# Polar metabolites in olaparib-adapted human Kuramochi ovarian cancer cells grown off drug

These Kuramochi ovarian cancer cells were adapted to the PARP inhibitor olaparib by repeated rounds of growth at doubling doses, up to 320 µM. For this sample they were cultured without the drug before harvest. Polar metabolites were measured by HILIC liquid chromatography–mass spectrometry.

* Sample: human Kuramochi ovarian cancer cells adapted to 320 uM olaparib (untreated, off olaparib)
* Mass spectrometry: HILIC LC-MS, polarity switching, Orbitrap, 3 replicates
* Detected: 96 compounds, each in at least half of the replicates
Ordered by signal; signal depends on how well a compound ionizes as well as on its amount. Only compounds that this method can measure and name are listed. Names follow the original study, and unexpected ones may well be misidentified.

Rank,Molecule,Found in
1,Creatine,3/3
2,Phosphorylcholine,3/3
3,Proline,3/3
4,Glutamic acid,3/3
5,Adenosine,3/3
6,Glutamine,3/3
7,Hypoxanthine,3/3
8,Choline,3/3
9,Betaine,3/3
10,Malic acid,3/3
11,Aspartic acid,3/3
12,Taurine,3/3
13,Pantothenic acid,3/3
14,4-Hydroxyproline,3/3
15,Carnitine,3/3
16,Nicotinamide,3/3
17,Glutathione,3/3
18,Adenine,3/3
19,Asparagine,3/3
20,Lactic acid,3/3
21,Isoleucine,3/3
22,Alanine,3/3
23,Phenylalanine,3/3
24,AMP,3/3
25,Leucine,3/3
26,Methionine,3/3
27,Histidine,3/3
28,Inosine,3/3
29,Sarcosine,3/3
30,Creatinine,3/3
31,Tyrosine,3/3
32,Guanine,3/3
33,D-2-Hydroxyglutaric acid,3/3
34,Valine,3/3
35,Glycine,3/3
36,Ureidopropionic acid,3/3
37,Glutathione disulfide,3/3
38,Fumaric acid,3/3
39,CAR 5:0,3/3
40,Hypotaurine,3/3
41,Serine,3/3
42,UDP-glucose,3/3
43,Threonine,3/3
44,UMP,3/3
45,NAD+,3/3
46,2-Oxoglutaric acid,3/3
47,Tryptophan,3/3
48,Cytidine,3/3
49,Uridine,3/3
50,1-Methylnicotinamide,3/3
51,Lysine,2/3
52,N-Acetylserine,3/3
53,Guanosine,3/3
54,UDP-N-acetylglucosamine,3/3
55,Succinic acid,3/3
56,Phosphoethanolamine,2/3
57,5'-Methylthioadenosine,3/3
58,Acetylcarnitine,3/3
59,CAR 3:0,3/3
60,N-Acetylglutamic acid,3/3
61,Uracil,3/3
62,Xanthine,3/3
63,Aminoadipic acid,3/3
64,Glycerol 3-phosphate,3/3
65,Carnosine,3/3
66,CAR 4:0,3/3
67,UDP,3/3
68,Ribose 1-phosphate,3/3
69,Glucose 6-phosphate,3/3
70,S-Adenosylmethionine,3/3
71,Citrulline,2/3
72,Glyceraldehyde 3-phosphate,2/3
73,Sedoheptulose 7-phosphate,3/3
74,CMP,3/3
75,Ribose 5-phosphate,3/3
76,N-Acetylalanine,3/3
77,Pyruvic acid,3/3
78,Cystathionine,3/3
79,GMP,3/3
80,beta-Alanine,3/3
81,N-Acetylornithine,3/3
82,Fructose 6-phosphate,3/3
83,Pipecolic acid,3/3
84,Phosphocreatine,3/3
85,Phosphoserine,3/3
86,S-Adenosylhomocysteine,3/3
87,N-Acetylmethionine,3/3
88,Allantoin,3/3
89,cAMP,3/3
90,Carbamoylaspartic acid,3/3
91,Argininosuccinic acid,3/3
92,Dihydroxyacetone phosphate,3/3
93,Kynurenine,3/3
94,NADH,3/3
95,FAD,3/3
96,N-Acetylcysteine,3/3

Creatine, phosphocholine, proline and glutamate are the most intense signals. Adenosine and hypoxanthine also rank high in these adapted cells. Signal intensity depends on ionization efficiency as well as amount.